Synaptotagmin-9 (Syt9), Mus musculus

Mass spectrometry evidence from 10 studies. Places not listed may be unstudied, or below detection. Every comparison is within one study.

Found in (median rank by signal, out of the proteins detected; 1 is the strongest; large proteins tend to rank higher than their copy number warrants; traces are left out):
forearm bone	rank 2800 of 6400 (1 study)
calvaria	rank 2900 of 4600 (1 study)
cerebellum	rank 3700 of 6600 (3 studies, 3400 to 4900)
pelvis	rank 3600 of 6100 (1 study)
thalamus	rank 6000 of 8800 (1 study)
striatum	rank 6000 of 8800 (1 study)
brain	rank 6500 of 9400 (3 studies, 3600 to 6900)

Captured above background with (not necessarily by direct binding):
light irradiation (100 mA) vs no light, in biotin-labeled proteins enriched from mouse cerebellum after in vivo photo-proximity labeling with GRID2 nanobody Nb381-DBF and labeling reagent 2: quantified only in light 100 mA (n=2)
light irradiation (50 mA) vs 0 mA, in biotin-labeled proteins enriched from mouse cerebellum after in vivo photo-proximity labeling with GRID2 nanobody Nb381-DBF and labeling reagent 2: 5.5x (n=2)
light irradiation (100 mA) vs no light, in biotin-labeled proteins enriched from mouse cerebellum after in vivo photo-proximity labeling with GRID2 nanobody Nb381-DBF and labeling reagent 3 (Hyd-PEG4-dBt): 7.6x (n=2)
light irradiation (50 mA) vs no light, in biotin-labeled proteins enriched from mouse cerebellum after in vivo photo-proximity labeling with GRID2 nanobody Nb381-DBF and labeling reagent 3 (Hyd-PEG4-dBt): 5.3x (n=2)
Nb381-DBF (GRID2-targeted) vs MBF-COOH photosensitizer, in biotin-labeled proteins enriched from mouse cerebellum after in vivo photo-proximity labeling with labeling reagent 2: quantified only in Nb381-DBF (n=2)

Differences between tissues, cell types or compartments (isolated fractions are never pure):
cerebellum vs frontal cortex, in Mus musculus: 2.7x higher (n=8)